## nobh-1 RNA-binding protein NOB1, Caenorhabditis elegans

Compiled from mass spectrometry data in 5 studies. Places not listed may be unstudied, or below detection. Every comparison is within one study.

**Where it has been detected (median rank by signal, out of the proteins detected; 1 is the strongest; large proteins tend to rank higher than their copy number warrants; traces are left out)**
  whole animal — #2000 of 4700 (2 studies, 1600 to 2400)
  whole organism — #2700 of 5200 (2 studies, 1900 to 3400)

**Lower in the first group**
  day 6 vs day 0, wild type [insoluble protein aggregates from Caenorhabditis elegans]: 2-fold (n=3)